**LOC100810258 (allantoinase) in Glycine max**

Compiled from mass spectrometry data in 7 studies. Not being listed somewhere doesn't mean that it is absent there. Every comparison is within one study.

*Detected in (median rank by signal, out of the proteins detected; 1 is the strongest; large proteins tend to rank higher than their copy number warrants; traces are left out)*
* root — rank 280 of 5500 (1 study)
* radicle — rank 210 of 3100 (1 study)
* seed — rank 350 of 3500 (1 study)
* alternative protein food — rank 1200 of 4300 (1 study)
* leaf — rank 890 of 1900 (3 studies, 660 to 910)